Streptomyces albus pdxT (Pyridoxal 5'-phosphate synthase subunit PdxT)

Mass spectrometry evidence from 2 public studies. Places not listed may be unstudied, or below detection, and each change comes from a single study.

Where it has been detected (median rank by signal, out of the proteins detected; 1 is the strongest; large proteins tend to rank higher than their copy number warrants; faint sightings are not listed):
  cultured cells	rank 670 of 1600 (2 studies, 280 to 1100)

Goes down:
  1 copy of CYP119 vs control strain without CYP119 [Streptomyces albus cultures grown in test tubes for 1 day]: 2.4x (n=6)
  3 copies of CYP119 vs control strain without CYP119 [Streptomyces albus cultures grown in test tubes for 1 day]: 3.5x (n=6)